PADG_00878 (Isoleucyl-tRNA synthetase), Paracoccidioides brasiliensis

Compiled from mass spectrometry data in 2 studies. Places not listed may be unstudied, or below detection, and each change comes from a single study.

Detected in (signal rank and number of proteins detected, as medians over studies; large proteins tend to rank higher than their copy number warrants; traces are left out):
• yeast cells: no. 200 of 1200 (1 study)
• cultured cells: no. 650 of 1800 (1 study)

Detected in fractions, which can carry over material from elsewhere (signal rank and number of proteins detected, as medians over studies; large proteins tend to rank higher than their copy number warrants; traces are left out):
• cultured cells, extracellular vesicles: no. 100 of 660 (1 study)